**Putative allophanate hydrolase subunit 1 (PA14_58530) in Pseudomonas aeruginosa**

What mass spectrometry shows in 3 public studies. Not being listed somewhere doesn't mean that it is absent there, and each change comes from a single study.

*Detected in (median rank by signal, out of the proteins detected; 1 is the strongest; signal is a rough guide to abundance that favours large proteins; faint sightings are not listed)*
- pellicle biofilm: #890 of 1800 (1 study)
- cultured cells: #1700 of 2800 (1 study)

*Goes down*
- Pseudomonas aeruginosa UCBPP-PA14 cells in MOPS minimal medium | nutrient-replete growth vs 48 h nitrogen starvation | 1.9-fold (n=4)